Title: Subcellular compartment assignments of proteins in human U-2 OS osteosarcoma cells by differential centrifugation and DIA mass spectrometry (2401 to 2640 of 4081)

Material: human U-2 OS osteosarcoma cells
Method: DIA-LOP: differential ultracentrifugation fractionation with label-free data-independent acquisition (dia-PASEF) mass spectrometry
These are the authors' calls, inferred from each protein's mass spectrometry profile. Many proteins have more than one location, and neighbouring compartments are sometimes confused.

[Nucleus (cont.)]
AURKA (Aurora kinase A): annotated in UniProt as cytoplasm and cytoskeleton; AURKB (Aurora kinase B); AVEN (Cell death regulator Aven): annotated in UniProt as endomembrane system; BARD1 (BRCA1-associated RING domain protein 1); BBX (HMG box transcription factor BBX); BCAR3 (Breast cancer anti-estrogen resistance protein 3): annotated in UniProt as cytoplasm and cell junction; BCAS2 (Pre-mRNA-splicing factor SPF27); BCAS3 (BCAS3 microtubule associated cell migration factor); BCL3 (B-cell lymphoma 3 protein); BCL9L (B-cell CLL/lymphoma 9-like protein); BCLAF1 (Bcl-2-associated transcription factor 1); BIN1 (Myc box-dependent-interacting protein 1); BIRC5 (Baculoviral IAP repeat-containing protein 5); BLOC1S4 (Biogenesis of lysosome-related organelles complex 1 subunit 4): annotated in UniProt as cytoplasm; BLOC1S5 (Biogenesis of lysosome-related organelles complex 1 subunit 5); BMI1 (Polycomb complex protein BMI-1); BMS1 (Ribosome biogenesis protein BMS1 homolog); BOP1 (Ribosome biogenesis protein BOP1); BRAP (BRCA1-associated protein): annotated in UniProt as cytoplasm; BRCA2 (Breast cancer type 2 susceptibility protein); BRIP1 (Fanconi anemia group J protein); BRIX1 (Ribosome biogenesis protein BRX1 homolog); BRMS1 (Breast cancer metastasis-suppressor 1); BUB3 (Mitotic checkpoint protein BUB3); BUD13 (BUD13 homolog); BUD31 (Protein BUD31 homolog); BYSL (Bystin); BZW2 (eIF5-mimic protein 1): annotated in UniProt as cytoplasm; C15orf40 (UPF0235 protein C15orf40).
C18orf21 (UPF0711 protein C18orf21); C1orf122 (Uncharacterized protein C1orf122); C1orf174 (UPF0688 protein C1orf174); C2orf49 (Ashwin); C8orf33 (UPF0488 protein C8orf33); C8orf88 (Uncharacterized protein C8orf88); CAAP1 (Caspase activity and apoptosis inhibitor 1); CACTIN (Splicing factor Cactin); CAMK2G (Calcium/calmodulin-dependent protein kinase type II subunit gamma): annotated in UniProt as sarcoplasmic reticulum membrane; CAMSAP1 (Calmodulin-regulated spectrin-associated protein 1): annotated in UniProt as cytoplasm and cytoskeleton; CAMSAP2 (Calmodulin-regulated spectrin-associated protein 2): annotated in UniProt as cytoplasm and cytoskeleton; CAMSAP3 (Calmodulin-regulated spectrin-associated protein 3): annotated in UniProt as cytoplasm and cytoskeleton; CARMIL2 (Capping protein, Arp2/3 and myosin-I linker protein 2): annotated in UniProt as cytoplasm and cytoskeleton; CASC3 (Protein CASC3); CBX2 (Chromobox protein homolog 2); CBX4 (E3 SUMO-protein ligase CBX4); CBX6 (Chromobox protein homolog 6); CC2D1A (Coiled-coil and C2 domain-containing protein 1A); CCAR1 (Cell division cycle and apoptosis regulator protein 1): annotated in UniProt as cytoplasm and perinuclear region; CCAR2 (Cell cycle and apoptosis regulator protein 2); CCDC12 (Coiled-coil domain-containing protein 12); CCDC120 (Coiled-coil domain-containing protein 120): annotated in UniProt as cytoplasm and cytoskeleton; CCDC137 (Coiled-coil domain-containing protein 137); CCDC8 (Coiled-coil domain-containing protein 8): annotated in UniProt as cytoplasm and cytoskeleton; CCDC86 (Coiled-coil domain-containing protein 86); CCDC88A (Girdin): annotated in UniProt as cell membrane and cytoplasm; CCDC9B (Coiled-coil domain-containing protein 9B); CCNC (Cyclin-C); CCNE1 (G1/S-specific cyclin-E1).
CCNH (Cyclin-H); CCNK (Cyclin-K); CCNT1 (Cyclin-T1); CCNT2 (Cyclin-T2); CCP110 (Centriolar coiled-coil protein of 110 kDa): annotated in UniProt as cytoplasm and cytoskeleton; CD2AP (CD2-associated protein): annotated in UniProt as cytoplasm and cytoskeleton; CDC16 (Cell division cycle protein 16 homolog): annotated in UniProt as cytoplasm and cytoskeleton; CDC20 (Cell division cycle protein 20 homolog); CDC23 (Cell division cycle protein 23 homolog); CDC26 (Anaphase-promoting complex subunit CDC26); CDC27 (Cell division cycle protein 27 homolog); CDC40 (Pre-mRNA-processing factor 17); CDC5L (Cell division cycle 5-like protein); CDC6 (Cell division control protein 6 homolog); CDC7 (Cell division cycle 7-related protein kinase); CDCA8 (Borealin); CDK12 (Cyclin-dependent kinase 12); CDK17 (Cyclin-dependent kinase 17); CDK5RAP2 (CDK5 regulatory subunit-associated protein 2): annotated in UniProt as cytoplasm and cytoskeleton; CDK7 (Cyclin-dependent kinase 7); CDK8 (Cyclin-dependent kinase 8); CDK9 (Cyclin-dependent kinase 9); CDKN2AIP (CDKN2A-interacting protein); CDKN2AIPNL (CDKN2AIP N-terminal-like protein); CEBPZ (CCAAT/enhancer-binding protein zeta); CELF1 (CUGBP Elav-like family member 1); CENPE (Centromere-associated protein E); CENPU (Centromere protein U); CENPV (Centromere protein V).
CEP112 (Centrosomal protein of 112 kDa): annotated in UniProt as cytoplasm and cytoskeleton; CEP170 (Centrosomal protein of 170 kDa): annotated in UniProt as cytoplasm and cytoskeleton; CEP170B (Centrosomal protein of 170 kDa protein B): annotated in UniProt as cytoplasm and cytoskeleton; CEP20 (Centrosomal protein 20): annotated in UniProt as cytoplasm and cytoskeleton; CEP290 (Centrosomal protein of 290 kDa); CEP350 (Centrosome-associated protein 350); CEP41 (Centrosomal protein of 41 kDa): annotated in UniProt as cytoplasm and cytoskeleton; CEP44 (Centrosomal protein of 44 kDa): annotated in UniProt as cytoplasm and cytoskeleton; CEP55 (Centrosomal protein of 55 kDa): annotated in UniProt as cytoplasm and cytoskeleton; CEP76 (Centrosomal protein of 76 kDa): annotated in UniProt as cytoplasm and cytoskeleton; CEP85 (Centrosomal protein of 85 kDa); CHEK1 (Serine/threonine-protein kinase Chk1); CHERP (Calcium homeostasis endoplasmic reticulum protein): annotated in UniProt as cytoplasm and perinuclear region; CHTF18 (Chromosome transmission fidelity protein 18 homolog); CIC (Protein capicua homolog); CIT (Citron Rho-interacting kinase): annotated in UniProt as cytoplasm; CKAP2 (Cytoskeleton-associated protein 2): annotated in UniProt as cytoplasm and cytoskeleton; CKAP2L (Cytoskeleton-associated protein 2-like): annotated in UniProt as cytoplasm and cytoskeleton; CKAP5 (Cytoskeleton-associated protein 5); CLASP1 (CLIP-associating protein 1); CLASP2 (CLIP-associating protein 2); CLIP2 (CAP-Gly domain-containing linker protein 2): annotated in UniProt as cytoplasm and cytoskeleton; CLK2 (Dual specificity protein kinase CLK2); CLK3 (Dual specificity protein kinase CLK3); CLUH (Clustered mitochondria protein homolog): annotated in UniProt as cytoplasm and cytoplasmic granule; CMSS1 (Protein CMSS1); CMTR1 (Cap-specific mRNA (nucleoside-2'-O-)-methyltransferase 1); CNN1 (Calponin-1); CNOT1 (CCR4-NOT transcription complex subunit 1).
CNOT10 (CCR4-NOT transcription complex subunit 10); CNOT11 (CCR4-NOT transcription complex subunit 11); CNOT2 (CCR4-NOT transcription complex subunit 2); CNOT6 (CCR4-NOT transcription complex subunit 6); CNOT7 (CCR4-NOT transcription complex subunit 7); CNOT9 (CCR4-NOT transcription complex subunit 9); COIL (Coilin); CORO2A (Coronin-2A); CORO2B (Coronin-2B): annotated in UniProt as cytoplasm and cytoskeleton; CPAP (Centrosomal P4.1-associated protein): annotated in UniProt as cytoplasm and cytoskeleton; CPSF1 (Cleavage and polyadenylation specificity factor subunit 1); CPSF2 (Cleavage and polyadenylation specificity factor subunit 2); CPSF3 (Cleavage and polyadenylation specificity factor subunit 3); CPSF4 (Cleavage and polyadenylation specificity factor subunit 4); CPSF6 (Cleavage and polyadenylation specificity factor subunit 6); CPSF7 (Cleavage and polyadenylation specificity factor subunit 7); CREBBP (CREB-binding protein); CRNKL1 (Crooked neck-like protein 1); CRTC3 (CREB-regulated transcription coactivator 3); CSNK1D (Casein kinase I isoform delta); CSNK1E (Casein kinase I isoform epsilon); CSTF1 (Cleavage stimulation factor subunit 1); CSTF2 (Cleavage stimulation factor subunit 2); CSTF2T (Cleavage stimulation factor subunit 2 tau variant); CSTF3 (Cleavage stimulation factor subunit 3); CUL1 (Cullin-1); CUSTOS (Protein CUSTOS); CUTC (Copper homeostasis protein cutC homolog); CWC25 (Pre-mRNA-splicing factor CWC25 homolog).
CWF19L1 (CWF19-like protein 1); CWF19L2 (CWF19-like protein 2); CXXC1 (CXXC-type zinc finger protein 1); CXorf49 (Uncharacterized protein CXorf49); CYREN (Cell cycle regulator of non-homologous end joining); DAB2IP (Disabled homolog 2-interacting protein): annotated in UniProt as cytoplasm and cell membrane; DAPK3 (Death-associated protein kinase 3); DAZAP1 (DAZ-associated protein 1); DBR1 (Lariat debranching enzyme); DCAF13 (DDB1- and CUL4-associated factor 13); DCP1A (mRNA-decapping enzyme 1A); DCP1B (mRNA-decapping enzyme 1B); DCUN1D4 (DCN1-like protein 4); DDX1 (ATP-dependent RNA helicase DDX1); DDX10 (Probable ATP-dependent RNA helicase DDX10); DDX11 (ATP-dependent DNA helicase DDX11); DDX11L8 (Putative ATP-dependent DNA helicase DDX11-like protein 8); DDX17 (Probable ATP-dependent RNA helicase DDX17); DDX18 (ATP-dependent RNA helicase DDX18); DDX20 (Probable ATP-dependent RNA helicase DDX20); DDX21 (Nucleolar RNA helicase 2); DDX23 (Probable ATP-dependent RNA helicase DDX23); DDX24 (ATP-dependent RNA helicase DDX24); DDX27 (Probable ATP-dependent RNA helicase DDX27); DDX39A (ATP-dependent RNA helicase DDX39A); DDX39B (Spliceosome RNA helicase DDX39B); DDX41 (Probable ATP-dependent RNA helicase DDX41); DDX42 (ATP-dependent RNA helicase DDX42); DDX43 (Probable ATP-dependent RNA helicase DDX43).
DDX46 (Probable ATP-dependent RNA helicase DDX46); DDX47 (Probable ATP-dependent RNA helicase DDX47); DDX49 (Probable ATP-dependent RNA helicase DDX49); DDX5 (Probable ATP-dependent RNA helicase DDX5); DDX50 (ATP-dependent RNA helicase DDX50); DDX51 (ATP-dependent RNA helicase DDX51); DDX52 (Probable ATP-dependent RNA helicase DDX52); DDX54 (ATP-dependent RNA helicase DDX54); DDX55 (ATP-dependent RNA helicase DDX55); DDX56 (Probable ATP-dependent RNA helicase DDX56); DDX59 (Probable ATP-dependent RNA helicase DDX59); DENND2B (DENN domain-containing protein 2B): annotated in UniProt as cytoplasm and cell cortex; DENND5B (DENN domain-containing protein 5B): annotated in UniProt as membrane; DEPDC7 (DEP domain-containing protein 7); DERA (Deoxyribose-phosphate aldolase); DERPC (Decreased expression in renal and prostate cancer protein); DGCR8 (Microprocessor complex subunit DGCR8); DHX16 (Pre-mRNA-splicing factor ATP-dependent RNA helicase DHX16); DHX29 (ATP-dependent RNA helicase DHX29): annotated in UniProt as cytoplasm; DHX34 (Probable ATP-dependent RNA helicase DHX34); DHX35 (Probable ATP-dependent RNA helicase DHX35); DHX36 (ATP-dependent DNA/RNA helicase DHX36); DHX37 (Probable ATP-dependent RNA helicase DHX37); DHX38 (Pre-mRNA-splicing factor ATP-dependent RNA helicase PRP16); DHX40 (Probable ATP-dependent RNA helicase DHX40); DHX57 (Putative ATP-dependent RNA helicase DHX57); DHX8 (ATP-dependent RNA helicase DHX8); DHX9 (ATP-dependent RNA helicase A); DIAPH3 (Protein diaphanous homolog 3).
DICER1 (Endoribonuclease Dicer): annotated in UniProt as cytoplasm and perinuclear region; DIDO1 (Death-inducer obliterator 1); DIMT1 (Dimethyladenosine transferase); DIP2A (Disco-interacting protein 2 homolog A): annotated in UniProt as cell membrane and mitochondrion; DIS3 (Exosome complex exonuclease RRP44); DIS3L (DIS3-like exonuclease 1): annotated in UniProt as cytoplasm; DKC1 (H/ACA ribonucleoprotein complex subunit DKC1); DLG5 (Disks large homolog 5): annotated in UniProt as cell junction and cell membrane; DMXL1 (DmX-like protein 1); DNAAF10 (Dynein axonemal assembly factor 10): annotated in UniProt as dynein axonemal particle; DNAJB1 (DnaJ homolog subfamily B member 1); DNAJB5 (DnaJ homolog subfamily B member 5); DNAJC17 (DnaJ homolog subfamily C member 17); DNAJC2 (DnaJ homolog subfamily C member 2); DNAJC8 (DnaJ homolog subfamily C member 8); DNAJC9 (DnaJ homolog subfamily C member 9); DNM3 (Dynamin-3): annotated in UniProt as cytoplasm and cytoskeleton; DNMBP (Dynamin-binding protein): annotated in UniProt as cytoplasm and Golgi; DNTTIP2 (Deoxynucleotidyltransferase terminal-interacting protein 2); DOCK2 (Dedicator of cytokinesis protein 2): annotated in UniProt as endomembrane system and cytoplasm; DOCK5 (Dedicator of cytokinesis protein 5): annotated in UniProt as cytoplasm and cell membrane; DONSON (Protein downstream neighbor of Son); DOP1B (Protein DOP1B): annotated in UniProt as early endosome membrane and Golgi; DPYSL5 (Dihydropyrimidinase-related protein 5): annotated in UniProt as cytoplasm; DRG1 (Developmentally-regulated GTP-binding protein 1); DROSHA (Ribonuclease 3); DSCC1 (Sister chromatid cohesion protein DCC1); DSN1 (Kinetochore-associated protein DSN1 homolog); DTX3L (E3 ubiquitin-protein ligase DTX3L).
DUSP11 (RNA/RNP complex-1-interacting phosphatase); DYNC1H1 (Cytoplasmic dynein 1 heavy chain 1): annotated in UniProt as cytoplasm and cytoskeleton; DYNC1I2 (Cytoplasmic dynein 1 intermediate chain 2): annotated in UniProt as cytoplasm and cytoskeleton; DYNC1LI1 (Cytoplasmic dynein 1 light intermediate chain 1); DYNC1LI2 (Cytoplasmic dynein 1 light intermediate chain 2): annotated in UniProt as cytoplasm and cytoskeleton; DYNLRB1 (Dynein light chain roadblock-type 1): annotated in UniProt as cytoplasm and cytoskeleton; DYNLT1 (Dynein light chain Tctex-type 1): annotated in UniProt as Golgi and cytoplasm; DYNLT3 (Dynein light chain Tctex-type 3).